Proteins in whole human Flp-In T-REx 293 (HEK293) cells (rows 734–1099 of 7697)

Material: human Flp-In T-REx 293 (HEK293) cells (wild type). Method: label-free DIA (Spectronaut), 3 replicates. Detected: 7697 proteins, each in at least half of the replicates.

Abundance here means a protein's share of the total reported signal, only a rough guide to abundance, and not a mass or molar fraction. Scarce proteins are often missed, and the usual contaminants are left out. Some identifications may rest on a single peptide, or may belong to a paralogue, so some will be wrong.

gene,protein,abundance (%)
RRS1,Ribosome biogenesis regulatory protein homolog,0.022
NDUFA9,"NADH dehydrogenase [ubiquinone] 1 alpha subcomplex subunit 9, mitochondrial",0.022
SERPINB6,Serpin B6,0.022
SRSF11,Serine/arginine-rich splicing factor 11,0.022
XPO5,Exportin-5,0.022
MSH2,DNA mismatch repair protein Msh2,0.022
AIMP1,Aminoacyl tRNA synthase complex-interacting multifunctional protein 1,0.022
LMNB2,Lamin-B2,0.022
RNPEP,Aminopeptidase B,0.022
SLC25A12,"Electrogenic aspartate/glutamate antiporter SLC25A12, mitochondrial",0.022
MKI67,Proliferation marker protein Ki-67,0.021
EIF2B3,Translation initiation factor eIF2B subunit gamma,0.021
MCTS1,Malignant T-cell-amplified sequence 1,0.021
GLA,Alpha-galactosidase A,0.021
KARS1,Lysine--tRNA ligase,0.021
IDH2,"Isocitrate dehydrogenase [NADP], mitochondrial",0.021
THRAP3,Thyroid hormone receptor-associated protein 3,0.021
NDRG1,Protein NDRG1,0.021
VRK1,Serine/threonine-protein kinase VRK1,0.021
CDC42,Cell division control protein 42 homolog,0.021
HSPA14,Heat shock 70 kDa protein 14,0.021
CALU,Calumenin,0.021
USP14,Ubiquitin carboxyl-terminal hydrolase 14,0.021
SF3B2,Splicing factor 3B subunit 2,0.021
FARSA,Phenylalanine--tRNA ligase alpha subunit,0.021
PBK,Lymphokine-activated killer T-cell-originated protein kinase,0.021
TUBA1C,Tubulin alpha-1C chain,0.021
PKN1,Serine/threonine-protein kinase N1,0.021
DNAJA3,"DnaJ homolog subfamily A member 3, mitochondrial",0.021
DCAF7,DDB1- and CUL4-associated factor 7,0.021
PLD3,5'-3' exonuclease PLD3,0.021
PLEC,Plectin,0.021
SMC2,Structural maintenance of chromosomes protein 2,0.021
TUBB6,Tubulin beta-6 chain,0.021
MRPS34,Small ribosomal subunit protein mS34,0.021
NUP43,Nucleoporin Nup43,0.021
RRP1,Ribosomal RNA processing protein 1 homolog A,0.021
PDHB,"Pyruvate dehydrogenase E1 component subunit beta, mitochondrial",0.021
LIG3,DNA ligase 3,0.021
NUP155,Nuclear pore complex protein Nup155,0.021
RBM42,RNA-binding protein 42,0.021
SLC3A2,Amino acid transporter heavy chain SLC3A2,0.021
MAT2B,Methionine adenosyltransferase 2 subunit beta,0.021
PSMC2,26S proteasome regulatory subunit 7,0.02
LRRC47,Leucine-rich repeat-containing protein 47,0.02
NDUFA4,Cytochrome c oxidase subunit NDUFA4,0.02
FMC1,Protein FMC1 homolog,0.02
HEATR1,HEAT repeat-containing protein 1,0.02
ATP5PO,"ATP synthase peripheral stalk subunit OSCP, mitochondrial",0.02
THOC2,THO complex subunit 2,0.02
DPYSL3,Dihydropyrimidinase-related protein 3,0.02
EHD3,EH domain-containing protein 3,0.02
KIF2A,Kinesin-like protein KIF2A,0.02
PSMD8,26S proteasome non-ATPase regulatory subunit 8,0.02
DNAAF5,Dynein axonemal assembly factor 5,0.02
MRPS27,Small ribosomal subunit protein mS27,0.02
TSR1,Pre-rRNA-processing protein TSR1 homolog,0.02
RBBP7,Histone-binding protein RBBP7,0.02
RNH1,Ribonuclease inhibitor,0.02
DNAJC7,DnaJ homolog subfamily C member 7,0.02
ALMS1,Centrosome-associated protein ALMS1,0.02
MTHFD1L,"Monofunctional C1-tetrahydrofolate synthase, mitochondrial",0.02
CAPZB,F-actin-capping protein subunit beta,0.02
RAB2B,Ras-related protein Rab-2B,0.02
TSFM,"Elongation factor Ts, mitochondrial",0.02
DDX18,ATP-dependent RNA helicase DDX18,0.02
SFXN1,Sideroflexin-1,0.02
PELP1,"Proline-, glutamic acid- and leucine-rich protein 1",0.02
PDCD6IP,Programmed cell death 6-interacting protein,0.02
PSMB7,Proteasome subunit beta type-7,0.02
SRPRB,Signal recognition particle receptor subunit beta,0.02
PTPA,Serine/threonine-protein phosphatase 2A activator,0.02
CTBP1,C-terminal-binding protein 1,0.02
MRPL24,Large ribosomal subunit protein uL24m,0.02
AHCYL1,S-adenosylhomocysteine hydrolase-like protein 1,0.02
UQCRFS1P1,Putative cytochrome b-c1 complex subunit Rieske-like protein 1,0.02
ZNF483,Zinc finger protein 483,0.02
GEMIN5,Gem-associated protein 5,0.019
DCTN2,Dynactin subunit 2,0.019
LYAR,Cell growth-regulating nucleolar protein,0.019
IDE,Insulin-degrading enzyme,0.019
PGM1,Phosphoglucomutase-1,0.019
CHD4,Chromodomain-helicase-DNA-binding protein 4,0.019
TCOF1,Treacle protein,0.019
HK1,Hexokinase-1,0.019
ERP44,Endoplasmic reticulum resident protein 44,0.019
ACIN1,Apoptotic chromatin condensation inducer in the nucleus,0.019
PGM2,Phosphopentomutase,0.019
GNB1,Guanine nucleotide-binding protein G(I)/G(S)/G(T) subunit beta-1,0.019
PSPC1,Paraspeckle component 1,0.019
ATP5F1E/ATP5F1EP2,"ATP synthase F(1) complex subunit epsilon, mitochondrial",0.019
TMEM97,Sigma intracellular receptor 2,0.019
SH3GL1,Endophilin-A2,0.019
IQGAP1,Ras GTPase-activating-like protein IQGAP1,0.019
ALDH1A2,Retinal dehydrogenase 2,0.019
GPS1,COP9 signalosome complex subunit 1,0.019
CA2,Carbonic anhydrase 2,0.019
EIF4E,Eukaryotic translation initiation factor 4E,0.019
VAPA,Vesicle-associated membrane protein-associated protein A,0.019
TUBG1,Tubulin gamma-1 chain,0.019
HLA-C,"HLA class I histocompatibility antigen, C alpha chain",0.019
HADH,"Hydroxyacyl-coenzyme A dehydrogenase, mitochondrial",0.019
ME1,NADP-dependent malic enzyme,0.019
GLOD4,Glyoxalase domain-containing protein 4,0.019
HDLBP,Vigilin,0.019
IPO8,Importin-8,0.019
PRPF19,Pre-mRNA-processing factor 19,0.019
SNX3,Sorting nexin-3,0.019
CPSF6,Cleavage and polyadenylation specificity factor subunit 6,0.019
GNL2,Nucleolar GTP-binding protein 2,0.019
XRN2,5'-3' exoribonuclease 2,0.019
ELAC2,Zinc phosphodiesterase ELAC protein 2,0.019
LAMP1,Lysosome-associated membrane glycoprotein 1,0.019
RAE1,mRNA export factor RAE1,0.019
AP3B1,AP-3 complex subunit beta-1,0.019
ACSL3,Fatty acid CoA ligase Acsl3,0.019
RRBP1,Ribosome-binding protein 1,0.019
GET3,ATPase GET3,0.019
KCTD12,BTB/POZ domain-containing protein KCTD12,0.019
UBE2V2,Ubiquitin-conjugating enzyme E2 variant 2,0.019
RAD23B,UV excision repair protein RAD23 homolog B,0.018
DKC1,H/ACA ribonucleoprotein complex subunit DKC1,0.018
HYOU1,Hypoxia up-regulated protein 1,0.018
USP39,Ubiquitin carboxyl-terminal hydrolase 39,0.018
RAB5C,Ras-related protein Rab-5C,0.018
PWP2,Periodic tryptophan protein 2 homolog,0.018
SRP68,Signal recognition particle subunit SRP68,0.018
ECH1,"Delta(3,5)-Delta(2,4)-dienoyl-CoA isomerase, mitochondrial",0.018
ALDH9A1,4-trimethylaminobutyraldehyde dehydrogenase,0.018
CPOX,"Oxygen-dependent coproporphyrinogen-III oxidase, mitochondrial",0.018
RBM3,RNA-binding protein 3,0.018
WDR36,WD repeat-containing protein 36,0.018
DNAJB1,DnaJ homolog subfamily B member 1,0.018
PEPD,Xaa-Pro dipeptidase,0.018
LMNA,Prelamin-A/C,0.018
MCMBP,Mini-chromosome maintenance complex-binding protein,0.018
SDHB,"Succinate dehydrogenase [ubiquinone] iron-sulfur subunit, mitochondrial",0.018
WDR5,WD repeat-containing protein 5,0.018
SF3A3,Splicing factor 3A subunit 3,0.018
SEC23A,Protein transport protein Sec23A,0.018
SOD2,"Superoxide dismutase [Mn], mitochondrial",0.018
NRDC,Nardilysin,0.018
RRM2,Ribonucleoside-diphosphate reductase subunit M2,0.018
BCAT1,"Branched-chain-amino-acid aminotransferase, cytosolic",0.018
DAZAP1,DAZ-associated protein 1,0.018
DHCR24,Delta(24)-sterol reductase,0.018
TOMM34,Mitochondrial import receptor subunit TOM34,0.018
RANBP2,E3 SUMO-protein ligase RanBP2,0.018
DPY19L1,Protein C-mannosyl-transferase DPY19L1,0.018
UHRF1,E3 ubiquitin-protein ligase UHRF1,0.018
AP1M1,AP-1 complex subunit mu-1,0.018
TLE3,Transducin-like enhancer protein 3,0.018
ACP1,Low molecular weight phosphotyrosine protein phosphatase,0.018
UQCC1,Ubiquinol-cytochrome c reductase complex assembly factor 1,0.018
UBE2T,Ubiquitin-conjugating enzyme E2 T,0.018
ACTR3B,Actin-related protein 3B,0.018
DDX27,Probable ATP-dependent RNA helicase DDX27,0.018
DIS3,Exosome complex exonuclease RRP44,0.018
TMX1,Thioredoxin-related transmembrane protein 1,0.018
WDR12,Ribosome biogenesis protein WDR12,0.018
CAPN2,Calpain-2 catalytic subunit,0.018
SMARCA5,SWI/SNF-related matrix-associated actin-dependent regulator of chromatin subfamily A member 5,0.018
SRP72,Signal recognition particle subunit SRP72,0.018
ZNF326,DBIRD complex subunit ZNF326,0.018
MAPRE1,Microtubule-associated protein RP/EB family member 1,0.018
GRSF1,G-rich sequence factor 1,0.018
DARS2,"Aspartate--tRNA ligase, mitochondrial",0.018
GK,Glycerol kinase,0.018
GNA13,Guanine nucleotide-binding protein subunit alpha-13,0.018
UCK2,Uridine-cytidine kinase 2,0.018
FKBP8,Peptidyl-prolyl cis-trans isomerase FKBP8,0.018
CDC123,Translation initiation factor eIF2 assembly protein,0.018
CHLSN,Protein cholesin,0.018
LAP3,Cytosol aminopeptidase,0.018
CLIC4,Chloride intracellular channel protein 4,0.018
DPYSL2,Dihydropyrimidinase-related protein 2,0.018
MYDGF,Myeloid-derived growth factor,0.018
USP7,Ubiquitin carboxyl-terminal hydrolase 7,0.018
MPDU1,Mannose-P-dolichol utilization defect 1 protein,0.018
HCFC1,Host cell factor 1,0.018
UPF1,Regulator of nonsense transcripts 1,0.018
GNAS,Guanine nucleotide-binding protein G(s) subunit alpha isoforms short,0.018
GTF2I,General transcription factor II-I,0.018
DNM1L,Dynamin-1-like protein,0.018
CD81,CD81 antigen,0.017
SCAF4,SR-related and CTD-associated factor 4,0.017
U2SURP,U2 snRNP-associated SURP motif-containing protein,0.017
DHFR,Dihydrofolate reductase,0.017
HLA-A,"HLA class I histocompatibility antigen, A alpha chain",0.017
NAA25,"N-alpha-acetyltransferase 25, NatB auxiliary subunit",0.017
EIF4B,Eukaryotic translation initiation factor 4B,0.017
PCBD1,Pterin-4-alpha-carbinolamine dehydratase,0.017
COPG2,Coatomer subunit gamma-2,0.017
KHDRBS1,"KH domain-containing, RNA-binding, signal transduction-associated protein 1",0.017
MAP1LC3B2/MAP1LC3B,Microtubule-associated protein 1 light chain 3 beta 2,0.017
EDC4,Enhancer of mRNA-decapping protein 4,0.017
SRSF5,Serine/arginine-rich splicing factor 5,0.017
ANXA11,Annexin A11,0.017
DNM2,Dynamin-2,0.017
RBX1,E3 ubiquitin-protein ligase RBX1,0.017
LSM14A,Protein LSM14 homolog A,0.017
NEK2,Serine/threonine-protein kinase Nek2,0.017
PNO1,RNA-binding protein PNO1,0.017
KPNA3,Importin subunit alpha-4,0.017
EEF1D,Elongation factor 1-delta,0.017
PDAP1,28 kDa heat- and acid-stable phosphoprotein,0.017
USP11,Ubiquitin carboxyl-terminal hydrolase 11,0.017
HK2,Hexokinase-2,0.017
CUL1,Cullin-1,0.017
MYL6,Myosin light polypeptide 6,0.017
PPID,Peptidyl-prolyl cis-trans isomerase D,0.017
CHAF1B,Chromatin assembly factor 1 subunit B,0.017
TPD52L2,Tumor protein D54,0.017
DNAJA2,DnaJ homolog subfamily A member 2,0.017
UQCRC2,"Cytochrome b-c1 complex subunit 2, mitochondrial",0.017
PPIH,Peptidyl-prolyl cis-trans isomerase H,0.017
TWF1,Twinfilin-1,0.017
PSMC1,26S proteasome regulatory subunit 4,0.017
ADSL,Adenylosuccinate lyase,0.017
TBCB,Tubulin-folding cofactor B,0.017
MYH14,Myosin-14,0.017
SEC63,Translocation protein SEC63 homolog,0.017
PGLS,6-phosphogluconolactonase,0.017
ALDH2,"Aldehyde dehydrogenase, mitochondrial",0.017
COMT,Catechol O-methyltransferase,0.017
NUP133,Nuclear pore complex protein Nup133,0.017
XRCC1,DNA repair protein XRCC1,0.017
GRB2,Growth factor receptor-bound protein 2,0.017
RPL7L1,Ribosomal protein uL30-like,0.017
EIF3J,Eukaryotic translation initiation factor 3 subunit J,0.017
EIF3F,Eukaryotic translation initiation factor 3 subunit F,0.017
CPNE1,Copine-1,0.017
HTATSF1,17S U2 SnRNP complex component HTATSF1,0.017
LARP1B,La-related protein 1B,0.017
TIPRL,TIP41-like protein,0.017
MSH6,DNA mismatch repair protein Msh6,0.017
SMC4,Structural maintenance of chromosomes protein 4,0.017
RPLP2,Large ribosomal subunit protein P2,0.017
CNOT1,CCR4-NOT transcription complex subunit 1,0.016
TRA2A,Transformer-2 protein homolog alpha,0.016
CDK11A,Cyclin-dependent kinase 11A,0.016
PARN,Poly(A)-specific ribonuclease PARN,0.016
EIF4G2,Eukaryotic translation initiation factor 4 gamma 2,0.016
ACBD3,Golgi resident protein GCP60,0.016
RFC4,Replication factor C subunit 4,0.016
LSM6,U6 snRNA-associated Sm-like protein LSm6,0.016
AP2M1,AP-2 complex subunit mu,0.016
CPSF3,Cleavage and polyadenylation specificity factor subunit 3,0.016
CNPY2,Protein canopy homolog 2,0.016
RPL29,Large ribosomal subunit protein eL29,0.016
FOCAD,Focadhesin,0.016
SLC29A1,Equilibrative nucleoside transporter 1,0.016
MRPS23,Small ribosomal subunit protein mS23,0.016
BCLAF1,Bcl-2-associated transcription factor 1,0.016
DPM1,Dolichol-phosphate mannosyltransferase subunit 1,0.016
PPT2,Lysosomal thioesterase PPT2,0.016
DNAJC9,DnaJ homolog subfamily C member 9,0.016
SLC2A1,"Solute carrier family 2, facilitated glucose transporter member 1",0.016
HDAC2,Histone deacetylase 2,0.016
HAT1,Histone acetyltransferase type B catalytic subunit,0.016
COASY,Bifunctional coenzyme A synthase,0.016
EDF1,Endothelial differentiation-related factor 1,0.016
EXOSC8,Exosome complex component RRP43,0.016
NUP210,Nuclear pore membrane glycoprotein 210,0.016
PSMD7,26S proteasome non-ATPase regulatory subunit 7,0.016
USP9X,Ubiquitin carboxyl-terminal hydrolase 9X,0.016
TMEM43,Transmembrane protein 43,0.016
FRYL,Protein furry homolog-like,0.016
TLN1,Talin-1,0.016
TXNDC12,Thioredoxin domain-containing protein 12,0.016
CENPV,Centromere protein V,0.016
CKAP5,Cytoskeleton-associated protein 5,0.016
SSR4,Translocon-associated protein subunit delta,0.016
TK1,"Thymidine kinase, cytosolic",0.016
DUT,"Deoxyuridine 5'-triphosphate nucleotidohydrolase, mitochondrial",0.016
PHF6,PHD finger protein 6,0.016
SRPK1,SRSF protein kinase 1,0.016
RAB18,Ras-related protein Rab-18,0.016
ELP3,Elongator complex protein 3,0.016
NIP7,60S ribosome subunit biogenesis protein NIP7 homolog,0.016
ARPC5L,Actin-related protein 2/3 complex subunit 5-like protein,0.016
ACADM,"Medium-chain specific acyl-CoA dehydrogenase, mitochondrial",0.016
PDCD4,Programmed cell death protein 4,0.016
YWHAH,14-3-3 protein eta,0.016
PIN1,Peptidyl-prolyl cis-trans isomerase NIMA-interacting 1,0.016
TPR,Nucleoprotein TPR,0.016
EIF3H,Eukaryotic translation initiation factor 3 subunit H,0.016
SMARCA4,SWI/SNF-related matrix-associated actin-dependent regulator of chromatin subfamily A member 4,0.016
SEC11A,Signal peptidase complex catalytic subunit SEC11A,0.016
PSMD4,26S proteasome non-ATPase regulatory subunit 4,0.016
HP1BP3,Heterochromatin protein 1-binding protein 3,0.016
STK26,Serine/threonine-protein kinase 26,0.016
GYS1,"Glycogen [starch] synthase, muscle",0.015
UTP4,U3 small nucleolar RNA-associated protein 4 homolog,0.015
BAG2,BAG family molecular chaperone regulator 2,0.015
COX6C,Cytochrome c oxidase subunit 6C,0.015
DNAJC8,DnaJ homolog subfamily C member 8,0.015
LRRC40,Leucine-rich repeat-containing protein 40,0.015
PDCD2L,Programmed cell death protein 2-like,0.015
CDK2,Cyclin-dependent kinase 2,0.015
RBM19,Probable RNA-binding protein 19,0.015
RFC2,Replication factor C subunit 2,0.015
CDK4,Cyclin-dependent kinase 4,0.015
CBX3,Chromobox protein homolog 3,0.015
ISOC1,Isochorismatase domain-containing protein 1,0.015
COPS2,COP9 signalosome complex subunit 2,0.015
SAFB2,Scaffold attachment factor B2,0.015
ZMPSTE24,CAAX prenyl protease 1 homolog,0.015
EIF2A,Eukaryotic translation initiation factor 2A,0.015
PSME1,Proteasome activator complex subunit 1,0.015
ACTR1B,Beta-centractin,0.015
VPS26A,Vacuolar protein sorting-associated protein 26A,0.015
CRKL,Crk-like protein,0.015
NOMO1,BOS complex subunit NOMO1,0.015
MRPL38,Large ribosomal subunit protein mL38,0.015
BUD31,Protein BUD31 homolog,0.015
CYRIB,CYFIP-related Rac1 interactor B,0.015
GEMIN4,Gem-associated protein 4,0.015
DNAJA1,DnaJ homolog subfamily A member 1,0.015
PRDX5,"Peroxiredoxin-5, mitochondrial",0.015
CHMP4B,Charged multivesicular body protein 4b,0.015
TMED9,Transmembrane emp24 domain-containing protein 9,0.015
PYGB,"Glycogen phosphorylase, brain form",0.015
SEC24C,Protein transport protein Sec24C,0.015
PMPCB,Mitochondrial-processing peptidase subunit beta,0.015
RGPD8/RGPD5,RANBP2-like and GRIP domain-containing protein 8,0.015
CSK,Tyrosine-protein kinase CSK,0.015
SNX1,Sorting nexin-1,0.015
PDCD6,Programmed cell death protein 6,0.015
KDM1A,Lysine-specific histone demethylase 1A,0.015
ELOVL5,Very long chain fatty acid elongase 5,0.015
CYC1,"Cytochrome c1, heme protein, mitochondrial",0.015
UQCRC1,"Cytochrome b-c1 complex subunit 1, mitochondrial",0.015
ASS1,Argininosuccinate synthase,0.015
SPTBN1,"Spectrin beta chain, non-erythrocytic 1",0.015
HADHA,"Trifunctional enzyme subunit alpha, mitochondrial",0.015
ADISSP,Adipose-secreted signaling protein,0.015
AGK,"Acylglycerol kinase, mitochondrial",0.015
CARM1,Histone-arginine methyltransferase CARM1,0.015
PRPF6,Pre-mRNA-processing factor 6,0.015
PGRMC2,Membrane-associated progesterone receptor component 2,0.015
PRPF40A,Pre-mRNA-processing factor 40 homolog A,0.015
RBM28,RNA-binding protein 28,0.015
OSTC,Oligosaccharyltransferase complex subunit OSTC,0.015
NAA16,"N-alpha-acetyltransferase 16, NatA auxiliary subunit",0.015
TSN,Translin,0.015
TSPAN3,Tetraspanin-3,0.015
H1-3,Histone H1.3,0.015
SEC31A,Protein transport protein Sec31A,0.015
PRPF38A,Pre-mRNA-splicing factor 38A,0.015
ETFB,Electron transfer flavoprotein subunit beta,0.015
BCCIP,BRCA2 and CDKN1A-interacting protein,0.015
PLRG1,Pleiotropic regulator 1,0.015
PDLIM5,PDZ and LIM domain protein 5,0.015
ECHS1,"Enoyl-CoA hydratase, mitochondrial",0.015
USP10,Ubiquitin carboxyl-terminal hydrolase 10,0.015
MANF,Mesencephalic astrocyte-derived neurotrophic factor,0.015
NPLOC4,Nuclear protein localization protein 4 homolog,0.015
CCDC47,PAT complex subunit CCDC47,0.015
CTNNBL1,Beta-catenin-like protein 1,0.014
NCSTN,Nicastrin,0.014
EXOSC2,Exosome complex component RRP4,0.014
KIF11,Kinesin-like protein KIF11,0.014
SEC23B,Protein transport protein Sec23B,0.014
ACO2,"Aconitate hydratase, mitochondrial",0.014
RBM12,RNA-binding protein 12,0.014